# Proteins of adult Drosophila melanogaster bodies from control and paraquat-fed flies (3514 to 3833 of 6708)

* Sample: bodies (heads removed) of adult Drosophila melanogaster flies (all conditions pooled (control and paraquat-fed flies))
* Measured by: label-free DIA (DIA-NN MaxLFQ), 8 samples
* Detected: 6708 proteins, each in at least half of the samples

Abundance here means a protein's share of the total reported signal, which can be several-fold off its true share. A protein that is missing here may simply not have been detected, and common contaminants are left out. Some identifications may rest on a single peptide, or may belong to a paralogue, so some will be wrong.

| Rank | Symbol | Description | Abundance (ppm) |
| --- | --- | --- | --- |
| 3514 | Dmel\CG8237 | LD27256p | 17 |
| 3515 | beta4GalNAcTB | Beta1,4-N-acetylgalactosaminyltransferase B | 17 |
| 3516 | Dmel\CG17493 | Uncharacterized protein, isoform B | 17 |
| 3517 | Dmel\CG8192 | FI18007p1 | 17 |
| 3518 | Hsp22 | Heat shock protein 22 | 17 |
| 3519 | Dmel\CG16739 | IP08031p | 17 |
| 3520 | Dmel\CG7289 | LD12115p | 17 |
| 3521 | Dmel\CG1737 | FI19420p1 | 17 |
| 3522 | Dmel\CG12883 | IP04131p | 17 |
| 3523 | Sf3b2 | LD45152p | 17 |
| 3524 | HIPP1 | FI23914p1 | 17 |
| 3525 | PRAS40 | LOBE | 17 |
| 3526 | Tnpo | Transportin-1 | 17 |
| 3527 | BcDNA:LD22339 | 5'-deoxynucleotidase HDDC2 | 17 |
| 3528 | Ar7 | FI19917p1 | 17 |
| 3529 | Reps | GH06923p | 17 |
| 3530 | Khc-73 | Kinesin heavy chain 73, isoform E | 17 |
| 3531 | cg | Combgap, isoform L | 17 |
| 3532 | 38C.2 | Uncharacterized protein, isoform A | 17 |
| 3533 | Tbcd | Tubulin-specific chaperone D | 17 |
| 3534 | Dmel\CG5886 | GH01188p | 17 |
| 3535 | Npc1a | Niemann-Pick type C-1a, isoform A | 17 |
| 3536 | Dmel\CG17260 | LD44813p | 17 |
| 3537 | Vta1 | Vacuolar protein sorting-associated protein VTA1 homolog | 17 |
| 3538 | Tmf | FI19713p1 | 17 |
| 3539 | PH4alphaNE3 | Procollagen-proline 4-dioxygenase | 17 |
| 3540 | Art1 | Arginine methyltransferase 1 | 17 |
| 3541 | Dmel\CG11018 | GH07940p | 17 |
| 3542 | caz | RNA-binding protein cabeza | 17 |
| 3543 | Pi4KIIalpha | Phosphatidylinositol 4-kinase type 2 | 17 |
| 3544 | Plc21C | 1-phosphatidylinositol 4,5-bisphosphate phosphodiesterase classes I and II | 17 |
| 3545 | usp | Protein ultraspiracle | 17 |
| 3546 | CG9951 | Coiled-coil domain-containing protein 22 homolog | 17 |
| 3547 | CAH3 | Carbonic anhydrase 3, isoform A | 17 |
| 3548 | AIMP3 | AaRS-interacting multifunctional protein 3 | 17 |
| 3549 | CT39356 | MIP03207p | 17 |
| 3550 | Gprk1 | G protein-coupled receptor kinase 1 | 17 |
| 3551 | Vps37B | LD45836p | 17 |
| 3552 | EG:BACR7A4.13 | EG:BACR7A4.13 protein | 17 |
| 3553 | Dmel\CG30339 | RE54230p | 17 |
| 3554 | Ugt305A1 | UDP-glycosyltransferase family 305 member A1, isoform A | 17 |
| 3555 | Nedd4 | E3 ubiquitin-protein ligase Nedd-4 | 17 |
| 3556 | Cyp6a18 | Probable cytochrome P450 6a18 | 17 |
| 3557 | mRpS25 | Small ribosomal subunit protein mS25 | 17 |
| 3558 | row | Relative of woc, isoform C | 17 |
| 3559 | Rat1 | 5'-3' exoribonuclease 2 homolog | 17 |
| 3560 | qtc | Protein quick-to-court | 17 |
| 3561 | Dmel\CG8136 | Uncharacterized protein, isoform B | 17 |
| 3562 | Dmel\CG4983 | GH17939p | 17 |
| 3563 | Dmel\CG12811 | IP06524p | 17 |
| 3564 | Dmel\CG12746 | RE23632p | 17 |
| 3565 | p18 | Late endosomal/lysosomal adaptor and MAPK and MTOR activator 1 | 17 |
| 3566 | MICU1 | Calcium uptake protein 1 homolog, mitochondrial | 17 |
| 3567 | Inx7 | Innexin inx7 | 17 |
| 3568 | aPKC | Atypical protein kinase C | 17 |
| 3569 | Su(dx) | E3 ubiquitin-protein ligase Su(dx) | 17 |
| 3570 | Tsp2A | Tetraspanin-2A | 17 |
| 3571 | Dmel\CG18493 | Serine protease K12H4.7 | 17 |
| 3572 | Dmel\CG8607 | Uncharacterized protein | 17 |
| 3573 | Pngl | Peptide-N(4)-(N-acetyl-beta-glucosaminyl)asparagine amidase | 17 |
| 3574 | Iswi | Chromatin-remodeling complex ATPase chain Iswi | 17 |
| 3575 | cg7903 | Uncharacterized protein, isoform A | 17 |
| 3576 | Dmel\CG15534 | Sphingomyelin phosphodiesterase | 17 |
| 3577 | Dmel\CG14777 | IP10007p | 17 |
| 3578 | Ccz1 | Vacuolar fusion protein CCZ1 homolog | 17 |
| 3579 | BG:DS02252.1 | AT09889p | 17 |
| 3580 | Cyp4p3 | Probable cytochrome P450 4p3 | 17 |
| 3581 | Trxr2 | Thioredoxin reductase 2, mitochondrial | 17 |
| 3582 | Nca | Neurocalcin homolog | 17 |
| 3583 | RnpS1 | LD23870p | 17 |
| 3584 | Dmel\CG8420 | LD42037p | 17 |
| 3585 | Dmel\CG10317 | IP09407p | 17 |
| 3586 | mtgo | Miles to go, isoform E | 17 |
| 3587 | CG33187 | Uncharacterized protein, isoform B | 17 |
| 3588 | nclb | Periodic tryptophan protein 1 homolog | 17 |
| 3589 | CCY | Coiled-Coils Y | 17 |
| 3590 | Nct | Nicastrin | 17 |
| 3591 | Dmel\CG1513 | Oxysterol-binding protein | 17 |
| 3592 | Dmel\CG3734 | RE36938p | 17 |
| 3593 | Dmel\CG14933 | GH09228p1 | 17 |
| 3594 | Dhc16F | Dynein heavy chain at 16F | 17 |
| 3595 | CG2077 | GH05933p | 17 |
| 3596 | Dmel\CG11951 | Aminopeptidase | 17 |
| 3597 | Dmel\CG13323 | IP04046p | 16 |
| 3598 | mRpS28 | FI07234p | 16 |
| 3599 | Dmel\CG11883 | Uncharacterized protein, isoform C | 16 |
| 3600 | Pof | Protein painting of fourth | 16 |
| 3601 | beta-Man | Beta-Mannosidase, isoform A | 16 |
| 3602 | Ance-3 | Angiotensin-converting enzyme | 16 |
| 3603 | alpha-Est2 | Alpha-Esterase-2, isoform A | 16 |
| 3604 | Klp98A | Kinesin-like protein Klp98A | 16 |
| 3605 | CG9286 | Protein BCCIP homolog | 16 |
| 3606 | sws | Neuropathy target esterase sws | 16 |
| 3607 | APP-BP1 | Nedd8-activating enzyme E1 regulatory subunit | 16 |
| 3608 | SRPK | SR protein kinase, isoform E | 16 |
| 3609 | Polr2A | DNA-directed RNA polymerase II subunit RPB1 | 16 |
| 3610 | Dmel\CG9257 | Malectin domain-containing protein | 16 |
| 3611 | RPA1 | Replication protein A 70 kDa DNA-binding subunit | 16 |
| 3612 | Dmel\CG4822 | FI05267p | 16 |
| 3613 | Dmel\CG9717 | RE02508p | 16 |
| 3614 | l(2)34Fd | Nucleolar protein 10 | 16 |
| 3615 | ari-1 | E3 ubiquitin-protein ligase ariadne-1 | 16 |
| 3616 | retm | Protein real-time | 16 |
| 3617 | Ugt36A1 | IP04436p | 16 |
| 3618 | CT27394 | GEO08256p1 | 16 |
| 3619 | Dmel\CG8545 | LD11307p | 16 |
| 3620 | Dmel\CG34327 | FI17379p1 | 16 |
| 3621 | CG12096 | 26S proteasome non-ATPase regulatory subunit 5 | 16 |
| 3622 | CysRS-m | Cysteinyl-tRNA synthetase | 16 |
| 3623 | Ns1 | Guanine nucleotide-binding protein-like 3 homolog | 16 |
| 3624 | Dmel\CG12241 | RUN and TBC1 domain-containing protein 3 | 16 |
| 3625 | Suv3 | ATP-dependent RNA helicase SUV3 homolog, mitochondrial | 16 |
| 3626 | Hacd2 | Very-long-chain (3R)-3-hydroxyacyl-CoA dehydratase | 16 |
| 3627 | Acsf3 | Acyl-CoA synthetase family member 3 | 16 |
| 3628 | PIG-T | Phosphatidylinositol glycan anchor biosynthesis class T | 16 |
| 3629 | mRpL13 | Large ribosomal subunit protein uL13m | 16 |
| 3630 | chas | Chascon, isoform D | 16 |
| 3631 | O-fut1 | GDP-fucose protein O-fucosyltransferase 1 | 16 |
| 3632 | PH4alphaNE2 | Procollagen-proline 4-dioxygenase | 16 |
| 3633 | Cals | Calsyntenin-1 | 16 |
| 3634 | CG7341-RB | Reticulon-like protein | 16 |
| 3635 | CG9332 | Glyoxylate reductase/hydroxypyruvate reductase | 16 |
| 3636 | intr | Intrepid | 16 |
| 3637 | Ugt35A1 | LD21102p | 16 |
| 3638 | AdipoR | Adiponectin receptor protein | 16 |
| 3639 | Brr2 | U5 small nuclear ribonucleoprotein 200 kDa helicase | 16 |
| 3640 | TTLL12 | LD38689p | 16 |
| 3641 | Pkc53E | Protein kinase C, brain isozyme | 16 |
| 3642 | Dmel\CG7276 | Tctex1 domain-containing protein 2 | 16 |
| 3643 | e(y)3 | Supporter of activation of yellow protein | 16 |
| 3644 | Dmel\CG16756 | lysozyme | 16 |
| 3645 | moody | G-protein coupled receptor moody | 16 |
| 3646 | Dmel\CG5122 | Carn_acyltransf domain-containing protein | 16 |
| 3647 | Dmel\CG14715 | Peptidylprolyl isomerase | 16 |
| 3648 | Dmel\CG11679 | GM02445p | 16 |
| 3649 | Mgtor | Nucleoprotein TPR | 16 |
| 3650 | Ugalt | EG:100G10.5 protein | 16 |
| 3651 | eIF4G2 | Eukaryotic translation initiation factor 4G2, isoform A | 16 |
| 3652 | Ku80 | ATP-dependent DNA helicase II subunit 2 | 16 |
| 3653 | Dmel\CG42467 | Seminal fluid protein | 16 |
| 3654 | Dmel\CG4860 | Short-chain specific acyl-CoA dehydrogenase, mitochondrial | 16 |
| 3655 | Spn28Dc | Serine protease inhibitor 28Dc | 16 |
| 3656 | msn | Misshapen, isoform A | 16 |
| 3657 | Dmel\CG42672 | Ankyrin repeat-rich membrane spanning, isoform P | 16 |
| 3658 | Dmel\CG14401 | Protein quiver | 16 |
| 3659 | SmydA-1 | GH11294p | 16 |
| 3660 | Spt5 | Transcription elongation factor SPT5 | 16 |
| 3661 | betaG | IP10750p | 16 |
| 3662 | Dmel\CG3223 | GH08043p | 16 |
| 3663 | Dmel\CG43093 | Uncharacterized protein | 16 |
| 3664 | Dmel\CG31140 | Diacylglycerol kinase | 16 |
| 3665 | Mal-A8 | Maltase A8 | 16 |
| 3666 | Alr | Sulfhydryl oxidase | 16 |
| 3667 | nito | RNA-binding protein spenito | 16 |
| 3668 | Pex1 | Peroxin-1 | 16 |
| 3669 | Mics1 | MIP04261p | 16 |
| 3670 | orb2 | Translational regulator orb2 | 16 |
| 3671 | alpha-Man-Ib | alpha-1,2-Mannosidase | 16 |
| 3672 | Dmel\CG7848 | GH17657p | 16 |
| 3673 | Dmel\CG3610 | FI21290p1 | 16 |
| 3674 | Alg1 | ALG1, chitobiosyldiphosphodolichol beta-mannosyltransferase | 16 |
| 3675 | fwe | Calcium channel flower | 16 |
| 3676 | Rab14 | Ras-related protein Rab-14 | 16 |
| 3677 | Idgf5 | Chitinase-like protein Idgf5 | 16 |
| 3678 | Nup154 | Nuclear pore complex protein Nup154 | 16 |
| 3679 | eIF2Bbeta | EG:100G10.3 protein | 16 |
| 3680 | Dmel\CG17841 | BcDNA.GH12326 | 16 |
| 3681 | cert | Ceramide transfer protein | 16 |
| 3682 | Dm_2L:23546 | Uncharacterized protein, isoform E | 16 |
| 3683 | ND-24L | AT21479p | 16 |
| 3684 | BG642312 | BG642312, isoform A | 16 |
| 3685 | Dmel\CG3345 | GH27858p | 16 |
| 3686 | Nup133 | Nuclear pore complex protein Nup133 | 16 |
| 3687 | Dmel\CG2765 | MIP21584p | 16 |
| 3688 | Nmd3 | 60S ribosomal export protein NMD3 | 16 |
| 3689 | Ccdc58 | Coiled-coil domain-containing protein 58 | 16 |
| 3690 | Dmel\CG31769 | RH26533p | 16 |
| 3691 | Bin1 | Histone deacetylase complex subunit SAP18 | 16 |
| 3692 | NEST:bs27e02 | Uncharacterized protein, isoform A | 16 |
| 3693 | CG31149 | Uncharacterized protein, isoform E | 16 |
| 3694 | Cadps | Calcium-dependent secretion activator | 16 |
| 3695 | mt:CoIII | Cytochrome c oxidase subunit 3 | 16 |
| 3696 | tomboy40 | Mitochondrial import receptor subunit TOM40 homolog 2 | 16 |
| 3697 | 28557659 | CG5565 protein | 16 |
| 3698 | Hex-t1 | Hexokinase type 1 | 16 |
| 3699 | Syx7 | LD23667p | 16 |
| 3700 | wkd | TBC1 domain family member whacked | 16 |
| 3701 | NEST:bs19f07 | GEO12041p1 | 16 |
| 3702 | dock | SH2/SH3 adapter protein dreadlocks | 16 |
| 3703 | Jhbp11 | IP09938p | 16 |
| 3704 | Gp150 | Gp150, isoform D | 16 |
| 3705 | GstE8 | Glutathione S transferase E8, isoform A | 16 |
| 3706 | bocks | LEM domain-containing protein Bocksbeutel | 16 |
| 3707 | Dmel\CG4286 | Uncharacterized protein | 16 |
| 3708 | BEST:LD19244 | Uncharacterized protein, isoform B | 16 |
| 3709 | Dmel\CG10254 | Uncharacterized protein, isoform A | 16 |
| 3710 | nocte | LP18708p | 16 |
| 3711 | Dis3l2 | Dis3 like 3'-5' exoribonuclease 2, isoform C | 16 |
| 3712 | Dmel\CG13893 | RE68566p | 16 |
| 3713 | Nup205 | Nuclear pore complex protein Nup205 | 16 |
| 3714 | Snx27 | LD13361p | 15 |
| 3715 | Dmel\CG31360 | GEO09656p1 | 15 |
| 3716 | IRSp53 | Insulin receptor substrate 53 kDa, isoform A | 15 |
| 3717 | sktl | Phosphatidylinositol 4-phosphate 5-kinase type-1 sktl | 15 |
| 3718 | Cpsf100 | Probable cleavage and polyadenylation specificity factor subunit 2 | 15 |
| 3719 | BcDNA:GH19585 | GH19585p | 15 |
| 3720 | Nep6 | FI12805p | 15 |
| 3721 | Dmel\CG16799 | lysozyme | 15 |
| 3722 | pod1 | Coronin | 15 |
| 3723 | Hcf | Host cell factor | 15 |
| 3724 | Dis3 | Dis3, isoform A | 15 |
| 3725 | Damm | Daydream | 15 |
| 3726 | raw | Raw, isoform A | 15 |
| 3727 | HBS1 | Protein HBS1 | 15 |
| 3728 | SMAP | FI20236p1 | 15 |
| 3729 | Ufc1 | Ubiquitin-fold modifier-conjugating enzyme 1 | 15 |
| 3730 | CT16355 | RE59088p | 15 |
| 3731 | mRpL18 | Large ribosomal subunit protein uL18m | 15 |
| 3732 | Dmel\CG2201 | RE24176p | 15 |
| 3733 | grass | Serine protease grass | 15 |
| 3734 | Dmel\CG6686 | LD23187p | 15 |
| 3735 | twin | Poly(A)-specific ribonuclease | 15 |
| 3736 | NdufAF1 | Complex I intermediate-associated protein 30, mitochondrial | 15 |
| 3737 | mRpL32 | Large ribosomal subunit protein bL32m | 15 |
| 3738 | lolal | Longitudinals lacking protein-like | 15 |
| 3739 | Dmel\CG14763 | AT23443p | 15 |
| 3740 | Dmel\CG15408 | MFS domain-containing protein | 15 |
| 3741 | Dmel\CG18585 | Zinc carboxypeptidase A 1 | 15 |
| 3742 | Fdx1 | Adrenodoxin-like protein 1, mitochondrial | 15 |
| 3743 | PCID2 | PCI domain-containing protein 2 homolog | 15 |
| 3744 | anon-EST:fe1H12 | LD31969p | 15 |
| 3745 | Dmel\CG18180 | Peptidase S1 domain-containing protein | 15 |
| 3746 | PGRP-LC | Peptidoglycan-recognition protein LC | 15 |
| 3747 | Spn42Dc | Serpin 42Dc, isoform A | 15 |
| 3748 | CG31554 | Uncharacterized protein, isoform G | 15 |
| 3749 | Sk1 | sphingosine kinase | 15 |
| 3750 | Mrp4 | Multidrug resistance protein 4 | 15 |
| 3751 | CG17338 | LD28489p | 15 |
| 3752 | Wdr37 | WD repeat-containing protein 37 | 15 |
| 3753 | slim | Kelch domain-containing protein 10 homolog | 15 |
| 3754 | Dmel\CG5114 | Uncharacterized protein, isoform B | 15 |
| 3755 | Dmel\CG14820 | Zinc carboxypeptidase A 1 | 15 |
| 3756 | CG3631 | Glycosaminoglycan xylosylkinase homolog | 15 |
| 3757 | CG5181 | SOSS complex subunit B homolog | 15 |
| 3758 | anon-WO0140519.190 | CG18418 protein | 15 |
| 3759 | CT6764 | Myosin-7a binding protein, isoform M | 15 |
| 3760 | wun | Putative phosphatidate phosphatase | 15 |
| 3761 | Oga | O-GlcNAcase | 15 |
| 3762 | Csk | Tyrosine-protein kinase | 15 |
| 3763 | bumpel | Brother of rumpel | 15 |
| 3764 | Itpr | Inositol 1,4,5-trisphosphate receptor | 15 |
| 3765 | Lsm12a | LSM12 homolog A | 15 |
| 3766 | Egfr | Epidermal growth factor receptor | 15 |
| 3767 | Ccdc6 | LD23434p | 15 |
| 3768 | mRpL49 | Large ribosomal subunit protein mL49 | 15 |
| 3769 | dtr | Dynein axonemal assembly factor 1 homolog | 15 |
| 3770 | Fam114A | FI01459p | 15 |
| 3771 | Smg5 | LD36341p | 15 |
| 3772 | CG5412 | Esterase CG5412 | 15 |
| 3773 | Dmel\CG18324 | Uncharacterized protein, isoform B | 15 |
| 3774 | Nak | Numb-associated kinase, isoform A | 15 |
| 3775 | CG14729 | RNA helicase aquarius | 15 |
| 3776 | CG30459-RA | MICOS complex subunit MIC13 | 15 |
| 3777 | Zw10 | Centromere/kinetochore protein zw10 | 15 |
| 3778 | Syx13 | LD27581p | 15 |
| 3779 | Mvd | Diphosphomevalonate decarboxylase | 15 |
| 3780 | p115 | General vesicular transport factor p115 | 15 |
| 3781 | Dmel\CG1628 | Uncharacterized protein, isoform B | 15 |
| 3782 | TBC1D23 | TBC1 domain family member 23 | 15 |
| 3783 | stw | Straw, isoform G | 15 |
| 3784 | Dmel\CG10996 | Galactose mutarotase | 15 |
| 3785 | l(3)72Dp | Folate gamma-glutamyl hydrolase | 15 |
| 3786 | lincRNA.224 | Prolyl endopeptidase | 15 |
| 3787 | Q9VA71 | FI19924p1 | 15 |
| 3788 | mRpL35 | Large ribosomal subunit protein bL35m | 15 |
| 3789 | CG2280 | Uncharacterized protein | 15 |
| 3790 | CG10982 | Uncharacterized protein, isoform B | 15 |
| 3791 | superdeath | Aminopeptidase | 15 |
| 3792 | HSP20 | NudC domain-containing protein 1 | 15 |
| 3793 | mRpL34 | Large ribosomal subunit protein bL34m | 15 |
| 3794 | DnaJ-60 | DnaJ-like protein 60 | 15 |
| 3795 | Gos28 | Golgi SNAP receptor complex member 1 | 15 |
| 3796 | mRpS2 | Mitochondrial ribosomal protein S2 | 15 |
| 3797 | fat-spondin | F-spondin | 15 |
| 3798 | Tssk | AT25266p | 15 |
| 3799 | Cyp4d14 | Probable cytochrome P450 4d14 | 15 |
| 3800 | Ero1L | Ero1-like protein | 15 |
| 3801 | tous | FI01301p | 15 |
| 3802 | JYbeta2 | Na/K-ATPase beta subunit isoform 4 | 15 |
| 3803 | noi | Splicing factor 3A subunit 3 | 15 |
| 3804 | Dmel\CG6656 | GH19849p | 15 |
| 3805 | PUT2 | GH20963p | 15 |
| 3806 | Rtnl2 | Reticulon-like protein | 15 |
| 3807 | Usp16-45 | Ubiquitin carboxyl-terminal hydrolase 16/45 | 15 |
| 3808 | RpL24-like | Probable ribosome biogenesis protein RLP24 | 15 |
| 3809 | Dmel\CG8560 | GH20109p | 15 |
| 3810 | mib2 | RING-type E3 ubiquitin transferase | 15 |
| 3811 | l(3)76BDm | FI18195p1 | 15 |
| 3812 | dia | Protein diaphanous | 15 |
| 3813 | Dmel\CG43123 | Uncharacterized protein | 15 |
| 3814 | CG6448 | Uncharacterized protein, isoform K | 15 |
| 3815 | Zpr1 | Zinc finger protein ZPR1 | 15 |
| 3816 | Exo84 | Exocyst complex component 8 | 15 |
| 3817 | Dmel\CG3356 | HECT-type E3 ubiquitin transferase | 15 |
| 3818 | Dmel\CG7878 | RNA helicase | 15 |
| 3819 | Gmd | GDP-mannose 4,6 dehydratase | 15 |
| 3820 | Cypl | Peptidyl-prolyl cis-trans isomerase | 15 |
| 3821 | Dmel\CG15814 | FI05221p | 15 |
| 3822 | Dmel\CG32196 | Gamma-glutamylcyclotransferase | 15 |
| 3823 | Dmel\CG8519 | small monomeric GTPase | 15 |
| 3824 | Dmel\CG15369 | GEO12084p1 | 15 |
| 3825 | Zip102B | Zinc/iron regulated transporter-related protein 102B, isoform E | 15 |
| 3826 | Dmel\CG14130 | IP06473p | 15 |
| 3827 | Dmel\CG42818 | Uncharacterized protein | 15 |
| 3828 | CG10214 | Probable oligoribonuclease | 15 |
| 3829 | Dmel\CG31415 | GEO10772p1 | 15 |
| 3830 | CG8278 | GH17930p | 15 |
| 3831 | eIF2D | Eukaryotic translation initiation factor 2D | 15 |
| 3832 | Dmel\CG31327 | Uncharacterized protein | 15 |
| 3833 | Dmel\CG8526 | Asparaginase | 15 |